## GAPC3 (Glyceraldehyde-3-phosphate dehydrogenase 3, cytosolic), Oryza sativa [Q6K5G8]

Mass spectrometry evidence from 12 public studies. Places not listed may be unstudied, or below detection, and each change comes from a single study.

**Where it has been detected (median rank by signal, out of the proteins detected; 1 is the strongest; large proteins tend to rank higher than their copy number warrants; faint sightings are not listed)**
• cultured cells; #4 of 1900 (1 study)
• seed; #12 of 6000 (1 study)
• anther; #66 of 1700 (1 study)
• leaf (Oryza sativa with Magnaporthe oryzae); #140 of 2300 (1 study)
• leaf; #280 of 6800 (6 studies, 22 to 2600)
• seedling; #360 of 4200 (1 study)
• shoot (Oryza sativa with Rhizoctonia solani); #540 of 4300 (1 study)
• shoot; #560 of 4300 (1 study)

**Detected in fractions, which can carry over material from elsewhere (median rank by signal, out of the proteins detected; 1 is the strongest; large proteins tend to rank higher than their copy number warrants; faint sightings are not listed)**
• mature grain, starch granules; #32 of 1200 (1 study)
• etiolated seedling, plasma membrane; #160 of 1500 (1 study)
• shoot, extracellular vesicles; #690 of 3900 (1 study)
• shoot, extracellular vesicles (Oryza sativa with Rhizoctonia solani); #660 of 3300 (1 study)

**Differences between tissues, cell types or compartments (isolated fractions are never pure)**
• Oryza sativa; seed vs leaf: 3.6-fold higher (n=3)